== FACT complex subunit SSRP1 (SSRP1), Callithrix jacchus [A0A5K1TZM7] ==

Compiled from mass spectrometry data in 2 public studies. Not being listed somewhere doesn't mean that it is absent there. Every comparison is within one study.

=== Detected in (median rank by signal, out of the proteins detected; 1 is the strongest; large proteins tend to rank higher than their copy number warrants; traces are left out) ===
• testis  #960 of 2500 (1 study)
• testicular peritubular cells  #1400 of 2200 (1 study)

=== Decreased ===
• immortalized marmoset testicular peritubular cells (iMKTPC) in culture | bleomycin (25 µg/ml, 24 h, analysed after 10 days) vs DMSO vehicle | 1.7-fold (n=4)